# Caveolin-3 immunoprecipitation versus IgG control from mouse cardiomyocytes

Caveolin-3 is the muscle-specific caveolin that organises caveolae in the sarcolemma of cardiac and skeletal muscle. Variants in it have been linked to prolonged cardiac action potentials. Mouse cardiomyocyte samples were immunoprecipitated with an anti-Caveolin-3 antibody or with non-specific IgG as a background control.

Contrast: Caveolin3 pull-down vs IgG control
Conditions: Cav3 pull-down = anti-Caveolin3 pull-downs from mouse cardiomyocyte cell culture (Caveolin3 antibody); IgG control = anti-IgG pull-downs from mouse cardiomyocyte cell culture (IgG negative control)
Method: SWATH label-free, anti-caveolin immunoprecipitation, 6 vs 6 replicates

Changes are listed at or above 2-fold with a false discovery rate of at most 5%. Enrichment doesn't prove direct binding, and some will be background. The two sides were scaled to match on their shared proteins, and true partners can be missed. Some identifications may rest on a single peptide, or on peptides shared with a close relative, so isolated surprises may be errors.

Of 148 proteins tested, 22 were enriched.

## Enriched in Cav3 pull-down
Slc2a4 Solute carrier family 2, facilitated glucose transporter member 4 | 21×, 6/6 agree, q=7e-07
Atp1a1 Sodium/potassium-transporting ATPase subunit alpha-1 | 12×, 6/6 agree, q=3e-11
Atp1b1 Sodium/potassium-transporting ATPase subunit beta-1 | 12×, 6/6 agree, q=2e-09
Myadm Myeloid-associated differentiation marker | 10×, 6/6 agree, q=6e-06
Asph Aspartate-beta-hydroxylase, isoform CRA_a (Aspartyl/asparaginyl beta-hydroxylase) | 8.6×, 6/6 agree, q=0.0003
Slc16a1 Monocarboxylate transporter 1 | 7.1×, 6/6 agree, q=2e-06
Cdh13 Cadherin-13 | 6.8×, 6/6 agree, q=7e-06
Cd36 Platelet glycoprotein 4 | 5.5×, 6/6 agree, q=6e-08
Ryr2 Ryanodine receptor 2 | 5.1×, 6/6 agree, q=6e-07
Lnpep Leucyl-cystinyl aminopeptidase | 4.7×, 6/6 agree, q=1e-06
Bsg Basigin | 4.4×, 6/6 agree, q=0.0002
Atp2a2 Sarcoplasmic/endoplasmic reticulum calcium ATPase 2 | 4.4×, 6/6 agree, q=1e-10
Rras2 Ras-related protein R-Ras2 | 3.7×, 6/6 agree, q=0.007
Hhatl Protein-cysteine N-palmitoyltransferase HHAT-like protein | 3.4×, 6/6 agree, q=3e-05
Stom Stomatin | 3.4×, 6/6 agree, q=0.0002
Slc25a11 Mitochondrial 2-oxoglutarate/malate carrier protein | 3.4×, 5/6 agree, q=0.03
Flot2 Flotillin 2, isoform CRA_a (Flotillin-2) | 3.3×, 5/6 agree, q=0.03
Cav3 Caveolin-3 | 3.3×, 6/6 agree, q=0.003
Myh9 Myosin-9 | 3.3×, 6/6 agree, q=3e-06
Ubb Polyubiquitin-B | 3.2×, 6/6 agree, q=0.002
Mpc2 Mitochondrial pyruvate carrier 2 | 2.9×, 5/6 agree, q=0.03
Flot1 Flotillin-1 | 2.5×, 6/6 agree, q=0.02

Many of the enriched proteins are plasma membrane transporters, including GLUT4, both Na+/K+-ATPase subunits, the lactate-proton transporter MCT1 and its chaperone basigin. The raft proteins flotillin-1, flotillin-2 and stomatin, and the calcium-handling proteins RyR2 and SERCA2, are also enriched. Caveolin-3 itself is enriched only about threefold, because it is also detected in the IgG control.